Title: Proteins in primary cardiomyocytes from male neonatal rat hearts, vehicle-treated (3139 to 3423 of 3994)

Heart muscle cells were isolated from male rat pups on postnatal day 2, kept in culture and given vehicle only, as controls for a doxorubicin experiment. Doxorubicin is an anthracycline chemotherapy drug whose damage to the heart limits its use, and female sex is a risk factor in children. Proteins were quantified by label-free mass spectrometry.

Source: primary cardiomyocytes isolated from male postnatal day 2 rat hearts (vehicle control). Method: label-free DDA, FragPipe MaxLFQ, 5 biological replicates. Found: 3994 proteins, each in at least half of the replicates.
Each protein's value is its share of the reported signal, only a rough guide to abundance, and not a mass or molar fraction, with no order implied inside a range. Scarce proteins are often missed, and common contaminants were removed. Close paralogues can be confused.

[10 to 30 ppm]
gene,protein_id,description
Aamp,A6JVT3,Angio-associated migratory cell protein
Abcc4,A6HUG6,RCG36889
Abhd12,Q6AYT7,Lysophosphatidylserine lipase ABHD12
Abhd14b,A6I2S6,Putative protein-lysine deacylase ABHD14B
Abr,A6HGV7,Active breakpoint cluster region-related protein
Acsl5,A6JHY9,Long-chain-fatty-acid--CoA ligase
Agpat4,A6KJY8,1-acyl-sn-glycerol-3-phosphate acyltransferase delta
Akap9,A6K272,"RCG41048, isoform CRA_a"
Ap3d1,F7F0K5,AP-3 complex subunit delta-1
Ap3s1,A6IWX1,"Adaptor-related protein complex 3, sigma 1 subunit (Predicted), isoform CRA_b"
Arfgef1,D4A631,Brefeldin A-inhibited guanine nucleotide-exchange protein 1
Arhgef1,Q5BK37,Rho guanine nucleotide exchange factor 1
Arl1,A6IFQ1,ADP-ribosylation factor-like protein 1
Atg5,A6K6V9,Autophagy protein 5
Atp6ap1,A0A0G2JVL4,V-type proton ATPase subunit S1
Atp6ap2,A6K003,Renin receptor
Aup1,A1L134,Lipid droplet-regulating VLDL assembly factor AUP1
Bacc1,B0BNM4,BPTF-associated chromatin complex component 1
Baiap2l1,A6K1H6,BAI1-associated protein 2-like 1
Baz1b,A6J0E2,Tyrosine-protein kinase BAZ1B
Bcar1,A6IZA6,Breast cancer anti-estrogen resistance protein 1
Bccip,A6HX34,BRCA2 and CDKN1A-interacting protein
Bckdhb,A6I1S6,"2-oxoisovalerate dehydrogenase subunit beta, mitochondrial"
Bcs1l,F7F265,Mitochondrial chaperone BCS1
Birc6,A6H9X7,Dual E2 ubiquitin-conjugating enzyme/E3 ubiquitin-protein ligase BIRC6
Bloc1s5,B2GV52,Biogenesis of lysosome-related organelles complex 1 subunit 5
Bst1,A6IJP1,ADP-ribosyl cyclase/cyclic ADP-ribose hydrolase
C17h5orf24,A6KAQ0,RCG24243
C3,A6KQR3,Complement C3
C3h9orf78,A6JU12,Uncharacterized protein RGD1305178
Cacnb2,A6JM59,Voltage-dependent L-type calcium channel subunit beta-2
Car4,A6HHN2,Carbonic anhydrase
Ccndbp1,A6HPL8,Cyclin-D1-binding protein 1
Cdh17,A6II73,Cadherin-17
Cdkn1b,F7EXK3,Cyclin-dependent kinase inhibitor 1B
Cdkn2b,A6JRF4,"Cyclin-dependent kinase inhibitor 2B (P15, inhibits CDK4)"
Cend1,B7X6I3,C38 protein
Chchd7,A6JFM2,Coiled-coil-helix-coiled-coil-helix domain-containing protein 7
Chmp7,A6HTH8,Charged multivesicular body protein 7
Chrac1_predicted,A6HRU9,Chromatin accessibility complex protein 1
Chst11,A6IFH2,Carbohydrate sulfotransferase
Ckmt1,A6HPN7,"Creatine kinase U-type, mitochondrial"
Clasp2,A6I3M4,"RCG26070, isoform CRA_b"
Cnot2,A6IGN2,CCR4-NOT transcription complex subunit 2
Cnp,A0A097BVJ5,"2',3'-cyclic-nucleotide 3'-phosphodiesterase"
Cobl,D3ZUI5,Protein cordon-bleu
Cobll1_predicted,A6HLW8,"Cobl-like 1 (Predicted), isoform CRA_b"
Cog8_predicted,A6IYY5,Peptide deformylase
Commd2,A6JVG7,"COMM domain containing 2 (Predicted), isoform CRA_c"
Commd8,F7EMP1,COMM domain containing 8
Coro1a,A6I9B9,Coronin
Crry,A6JH47,Complement component receptor 1-like protein
Csk,A6J4X1,Tyrosine-protein kinase
Ctbp2,A6HX12,C-terminal-binding protein 2
Ctdsp1,F7F6Y7,protein-serine/threonine phosphatase
Ctnna3,A6JKY1,RCG61001
Cul2,A6K9G9,"Cullin 2 (Predicted), isoform CRA_a"
Cwc27,A6I5G2,Spliceosome-associated protein CWC27 homolog
Cygb,A0A1K0GY57,Cytoglobin
Cyp51,A6K271,Lanosterol 14-alpha demethylase
Dab2ip,A6JUF8,"Disabled homolog 2 (Drosophila) interacting protein, isoform CRA_a"
Dcaf8,A6JG32,"Similar to expressed sequence AA408877, isoform CRA_a"
Dcp1a_predicted,A6KG40,"DCP1 decapping enzyme homolog A (S. cerevisiae) (Predicted), isoform CRA_a"
Ddx3x,A6JZY3,RNA helicase
Dhps,A6IY30,Deoxyhypusine synthase
Diap1_predicted,A6J3C9,"Diaphanous homolog 1 (Drosophila) (Predicted), isoform CRA_b"
Dnajc1,A6JM90,DnaJ homolog subfamily C member 1
Dnmt1,A6JNM5,DNA (cytosine-5)-methyltransferase
Eif2ak2,A6H9V3,"Interferon-induced, double-stranded RNA-activated protein kinase"
Eif2b1,A6J0Y3,Translation initiation factor eIF2B subunit alpha
Eif2c2,A6HRV1,Protein argonaute-2
Eif4e2_predicted,A6JWL8,"Eukaryotic translation initiation factor 4E member 2 (Predicted), isoform CRA_d"
Emc3,A6IBS8,ER membrane protein complex subunit 3
Endog,F7FQ61,Endonuclease
Enoph1,A6K613,Enolase-phosphatase E1
Epb41l1,A6KIB1,"Erythrocyte protein band 4.1-like 1, isoform CRA_b"
Etfrf1,A6IMZ9,"RCG29836, isoform CRA_a"
Exoc7,A6HKV6,Exocyst complex component 7
Fam3a,B5DFJ2,Fam3a protein
Furin,A6JCC0,Furin
Galnt2,A6KJ04,Polypeptide N-acetylgalactosaminyltransferase
Gapvd1,A6JUC5,GTPase activating protein and VPS9 domains 1 (Predicted)
Gatad2a,A6KA99,GATA zinc finger domain containing 2A
Gcc1,A6IEA5,GRIP and coiled-coil domain-containing protein 1
Gcdh,A6IY64,"Glutaryl-CoA dehydrogenase, mitochondrial"
Gfer,A6HCV4,Sulfhydryl oxidase
Ggct,A6K0W3,Gamma-glutamylcyclotransferase
Gna13,A6HKA6,"Guanine nucleotide binding protein, alpha 13"
Gnl1,A6KT59,Guanine nucleotide-binding protein-like 1
Gopc,B4F775,Golgi-associated PDZ and coiled-coil motif-containing protein
Gpatch11,A6H9V4,G patch domain-containing protein 11
Gpd2,A6JF49,"Glycerol-3-phosphate dehydrogenase, mitochondrial"
Gsr,A6IVS9,glutathione-disulfide reductase
Gtf2e2_predicted,A6IVS3,"General transcription factor II E, polypeptide 2 (Beta subunit) (Predicted), isoform CRA_b"
Gtpbp1,D2XV59,GTP-binding protein 1
Guk1,A6HEY0,Guanylate kinase
H1-9,D3ZZW6,Histone H1.9
Hars2_predicted,A6K767,D-aminoacyl-tRNA deacylase
Herc4,A6JKY7,Probable E3 ubiquitin-protein ligase HERC4
Hgh1,A6HS95,Brain protein 16
Homer2,A6JCH2,Homer protein homolog 2
Ifi30,Q499T2,Gamma-interferon-inducible lysosomal thiol reductase
Igf2bp2,A6JS60,Insulin-like growth factor 2 mRNA-binding protein 2
Insr,A0A9K3Y780,Tyrosine-protein kinase receptor
Isoc2a,A6KNQ0,RCG22622
Isy1,A6IB20,Pre-mRNA-splicing factor ISY1 homolog
Itsn1,Q9WVE9,Intersectin-1
Ivns1abp,A6ICS0,"Influenza virus NS1A binding protein (Predicted), isoform CRA_b"
Kiaa1191,A6KAZ0,Putative monooxygenase p33MONOX
Kif1b,A6IUA8,"Kinesin family member 1B, isoform CRA_c"
Kif2a,A6I5H9,Kinesin-like protein
Kpna6,A6ISL6,Karyopherin (Importin) alpha 6
Krt18,A6KCS5,"Keratin complex 1, acidic, gene 18"
Lcn2,A6JU59,"Lipocalin 2, isoform CRA_a"
LOC619558,A6JMW6,Uncharacterized protein LOC619558
Lpcat3,A6ILI9,Lysophospholipid acyltransferase 5
Lrrc40,A6HWT9,Leucine-rich repeat-containing protein 40
Mad1l1,A6K1T2,Mitotic spindle assembly checkpoint protein MAD1
Maged2,A0A0G2K8U1,Melanoma-associated antigen D1
Man1a2,A6K3G6,"alpha-1,2-Mannosidase"
Mcts1,A6JMK7,Malignant T-cell-amplified sequence
Mef2a,A6JBR9,"Similar to myocyte enhancer factor 2C, isoform CRA_a"
Meis1,A6JQ06,RCG23244
MGC94954,A6KC38,RNA polymerase II-associated protein 3
Mgea5,A6JHJ5,"Meningioma expressed antigen 5 (Hyaluronidase), isoform CRA_a"
Miga2,A6JTY1,Mitoguardin 2
Mnat1,Q6AZ68,CDK-activating kinase assembly factor MAT1
Mre11,A6JNA3,Double-strand break repair protein
Mri1,A6IY99,Methylthioribose-1-phosphate isomerase
Mrpl10,A6HII8,Large ribosomal subunit protein uL10m
Mrpl16,A6I0A9,Large ribosomal subunit protein uL16m
Mrpl22,A6HER4,Large ribosomal subunit protein uL22m
Mrpl24,A6J631,Large ribosomal subunit protein uL24m
Mrpl37,A6JYQ1,Large ribosomal subunit protein mL37
Mrps17,A6J0Q4,Small ribosomal subunit protein uS17m
Mrps24,A6IKN0,"RCG35712, isoform CRA_a"
Mrps30,A6I5U6,"Mitochondrial ribosomal protein S30 (Predicted), isoform CRA_a"
Mtfp1,F7EL31,Mitochondrial fission process protein 1
Mvd,Q62967,Diphosphomevalonate decarboxylase
Myo1b,A6INX0,Myosin Ib
Mypn,A6JKZ0,Myopalladin
Naa35,A6KAI2,"N-alpha-acetyltransferase 35, NatC auxiliary subunit"
Naa38,A6HFQ6,"N-alpha-acetyltransferase 38, NatC auxiliary subunit"
Ncbp3,A6HGH8,Nuclear cap-binding protein subunit 3
Nelfa,Q5U2N1,Wolf-Hirschhorn syndrome candidate 2 (Human)
Nhp2,M0RCV4,H/ACA ribonucleoprotein complex subunit 2
Nif3l1,A6IP71,NIF3-like protein 1
Ninj1,A6J6X6,"Ninjurin 1, isoform CRA_c"
Nob1,A6IZ01,RNA-binding protein NOB1
Nqo2,A6J7H5,Ribosyldihydronicotinamide dehydrogenase [quinone]
Ntan1,A6K4F6,"RCG49780, isoform CRA_b"
Nudt2,A6IIV0,Bis(5'-nucleosyl)-tetraphosphatase [asymmetrical]
Nup205,A6IEN8,Nucleoporin 205kDa (Predicted)
Osbpl8,A6IGF8,Oxysterol-binding protein
P3h3,B5DFB0,procollagen-proline 3-dioxygenase
Pak1,A6I6C0,non-specific serine/threonine protein kinase
Pbx1,A0A8I6AM04,Pre-B-cell leukemia transcription factor 1
Pde6d,A6JWI9,"Retinal rod rhodopsin-sensitive cGMP 3',5'-cyclic phosphodiesterase subunit delta"
Pdk1,A6HM58,Protein-serine/threonine kinase
Pdk3,F7EQX3,Protein-serine/threonine kinase
Peak1,A6J4Q8,Inactive tyrosine-protein kinase PEAK1
Pgk2,A0A8I5ZS38,Phosphoglycerate kinase
Pgm2,A6JDH4,Phosphoglucomutase 1 (Predicted)
Pgm5,A6I0Q9,Similar to phosphoglucomutase 5
Pgpep1,A6KA15,Pyroglutamyl-peptidase I
Pithd1,A6IT92,PITH domain-containing protein 1
Plcg1,A6JWZ2,"1-phosphatidylinositol 4,5-bisphosphate phosphodiesterase gamma"
Plxna1,A6IB60,Plexin-A1
Plxna4_predicted,A6IEK2,Plexin-A4
Pnpt1,A6JQA4,"Polyribonucleotide nucleotidyltransferase 1, mitochondrial"
Polr2m,A6KER1,DNA-directed RNA polymerase II subunit GRINL1A
Ppfia1_predicted,A6HYF8,"Protein tyrosine phosphatase, receptor type, f polypeptide (PTPRF), interacting protein, alpha 1 (Predicted), isoform CRA_b"
Ppp1r10,A4QN30,Serine/threonine-protein phosphatase 1 regulatory subunit 10
Prc1,A6JC96,"Protein regulator of cytokinesis 1 (Predicted), isoform CRA_b"
Prpf38a,A6JYV1,Pre-mRNA-splicing factor 38A
Prtfdc1,B2RYV9,Hypoxanthine phosphoribosyltransferase
Psat1,A6I0H4,Phosphoserine aminotransferase
Psmb9,A0A023IKC9,Proteasome subunit beta
Ptgr3,A6K5K8,15-oxoprostaglandin 13-reductase
Pycr2,A6JGI1,Pyrroline-5-carboxylate reductase
Pygo2,F7FJP2,Pygopus 2
Rabac1,A6J929,PRA1 family protein
Rabgap1,A6JET4,Rab GTPase-activating protein 1
Rasal2_predicted,A6ID25,"RAS protein activator like 2 (Predicted), isoform CRA_a"
Rbm12,A0A9K3Y8G9,RNA-binding protein 12
rCG_21240,A6J201,RCG21240
rCG_21276,A6J134,Arginine/serine-rich coiled-coil protein 2
rCG_30890,A6IUI3,DNA helicase
rCG_31162,A6IUA9,Ubiquitin conjugation factor E4
rCG_33797,A6HF58,glycine hydroxymethyltransferase
rCG_35374,A6HJ89,Tubulin gamma chain
rCG_35584,A6HLP7,Tubulin-specific chaperone D
rCG_36336,A6IQ74,RCG36336
rCG_36996,A6HUC4,Protein sprouty homolog 2
rCG_39596,A6I657,RCG39596
rCG_40279,A6IA17,Mini-chromosome maintenance complex-binding protein
rCG_44187,A6J7E9,"RCG44187, isoform CRA_a"
rCG_46446,A6IDN6,"RCG46446, isoform CRA_b"
rCG_48258,A6I148,RCG48258
rCG_48381,A6HZT5,Nuclear RNA export factor 1
rCG_49840,A6K4S0,Coronin
rCG_52720,A6IQX4,RCG52720
rCG_53591,A6J9B9,RCG53591
rCG_54333,A6JAY7,RCG54333
rCG_61611,A6HBW2,RCG61611
Rcor1_predicted,A6KBP7,"REST corepressor 1 (Predicted), isoform CRA_b"
Relch,A6JST7,RAB11-binding protein RELCH
Renbp,A6KRT2,N-acylglucosamine 2-epimerase
RGD1305256_predicted,A6HQH6,Similar to chromosome 20 open reading frame 75 (Predicted)
RGD1310191,A6J2C2,Ankyrin repeat and LEM domain-containing protein 2
RGD1311900_predicted,A6IK24,Major facilitator superfamily domain-containing protein 10
RGD1561496_predicted,A6ICT0,"alpha-1,2-Mannosidase"
RGD1563498_predicted,A6I8P4,"Similar to RIKEN cDNA 4930404J24 (Predicted), isoform CRA_a"
Ric8a,F7F506,Synembryn
Ring1,A6JJG6,E3 ubiquitin-protein ligase RING1
Rnf14,A6J3G1,E3 ubiquitin-protein ligase RNF14
Rnf185,A6IKB0,E3 ubiquitin-protein ligase RNF
Rnf25,A6JVV5,E3 ubiquitin-protein ligase RNF25
Rraga,A6J865,Ras-related GTP-binding protein
Rsf1,A6I6A8,"RCG40672, isoform CRA_b"
Samd4a,A6KE35,Protein Smaug homolog 1
Samd4b,A6J9J0,Sterile alpha motif domain containing 4B
Scaf11,A6KC21,"RCG50794, isoform CRA_a"
Scyl1,A6HZ98,N-terminal kinase-like protein
Sec23b_predicted,A6K764,Protein transport protein SEC23
Sec24a,A6HE75,"SEC24 related gene family, member A (S. cerevisiae) (Predicted)"
Sel1l,A6JED2,Protein sel-1 homolog 1
Septin6,A0A9K3Y7T9,Septin
Sgpl1,A6K3Y7,Sphingosine-1-phosphate lyase 1
Sh3kbp1,A6IPL9,SH3 domain-containing kinase-binding protein 1
Slc39a14,A6HTK2,Metal cation symporter ZIP14
Slc7a6os,A6IYW4,Probable RNA polymerase II nuclear localization protein SLC7A6OS
Slx9,F7F4R7,Similar to C21orf70 protein
Smap2,A6IS02,Stromal membrane-associated protein 1-like
Smyd2,A6JGW5,N-lysine methyltransferase SMYD2
Smyd5,A6IAR7,Protein-lysine N-trimethyltransferase SMYD5
Snrnp27,A6IAY9,U4/U6.U5 small nuclear ribonucleoprotein 27 kDa protein
Snx15,A6HZE5,Sorting nexin-15
Snx17,A6HA69,Sorting nexin-17
Sppl2a,A6HPZ6,Signal peptide peptidase-like 2A
Srek1,A6I5E3,Splicing regulatory glutamine/lysine-rich protein 1
Ssbp3,A6JYP3,"Single stranded DNA binding protein 3, isoform CRA_b"
St3gal1,A6HRT2,"CMP-N-acetylneuraminate-beta-galactosamide-alpha-2,3-sialyltransferase 1"
St3gal4,A6JYJ3,"CMP-N-acetylneuraminate-beta-galactosamide-alpha-2,3-sialyltransferase 4"
Strip1,A6HUU8,Striatin-interacting protein 1
Sugp1,A6KA93,SURP and G-patch domain-containing protein 1
Tab2,A6JP22,TGF-beta-activated kinase 1 and MAP3K7-binding protein 2
Taco1,B2RYT9,Translational activator of cytochrome c oxidase 1
Tango6,A6IYX6,RCG51257
Tapbpl,A6ILT2,Tapasin-related protein
Tatdn3,A6JGY3,RCG20352
Tbrg4,A6IKV6,FAST kinase domain-containing protein 4
Tceal5,A6KT23,"RCG20041, isoform CRA_a"
Tep1,A6KEB2,Telomerase protein component 1
Tfcp2,A6KCK2,RCG50655
Thoc1,A6KND6,THO complex subunit 1
Tmem160,A6J8B3,Uncharacterized protein RGD1564549_predicted
Tmem214,A6HAC0,Uncharacterized protein RGD1311324
Tmem230,A6HQF7,Transmembrane protein 230
Tnpo2,A6IY37,"Transportin 2 (Importin 3, karyopherin beta 2b) (Predicted)"
Tpbg,A6I1T6,Trophoblast glycoprotein
Tprkb,A6IAU0,EKC/KEOPS complex subunit TPRKB
Trafd1,A6J1F4,TRAF-type zinc finger domain-containing protein 1
Trim25,A6HHZ8,"Tripartite motif protein 25 (Mapped), isoform CRA_a"
Trip12,A6JWC9,E3 ubiquitin-protein ligase
Tsr2,A6KL99,Pre-rRNA-processing protein TSR2 homolog
Uaca,A6J551,Uveal autoantigen with coiled-coil domains and ankyrin repeats
Ube2l6,A6HMR6,E2 ubiquitin-conjugating enzyme
Ubr7,Q642A8,Putative E3 ubiquitin-protein ligase UBR7
Uros,F7ET42,Uroporphyrinogen-III synthase
Usp19,A6I360,Ubiquitin carboxyl-terminal hydrolase 19
Vamp7,A6KSR6,Vesicle-associated membrane protein 7
Vhl,A6IBT3,von Hippel-Lindau disease tumor suppressor
Wasl,A6IE88,Actin nucleation-promoting factor WASL
Wtap,A6KP27,Pre-mRNA-splicing regulator WTAP
Yes1,A0A8J8XNH3,Tyrosine-protein kinase
Yipf5,A6J3I2,Protein YIPF
Ypel5,A6HA10,Protein yippee-like
Zfand2b,A6JVY4,"Zinc finger, AN1 type domain 2B, isoform CRA_b"
Zfp281,A6ICJ2,Zinc finger protein 281
Zfp593,B2GV37,Zinc finger protein 593
Zfpl1,A6HZD4,Zinc finger protein-like 1
Zmpste24,A6IS04,CAAX prenyl protease
Zng1a,A6I0R1,"COBW domain containing 1, isoform CRA_a"
Zw10,A6J4B1,Centromere/kinetochore protein zw10 homolog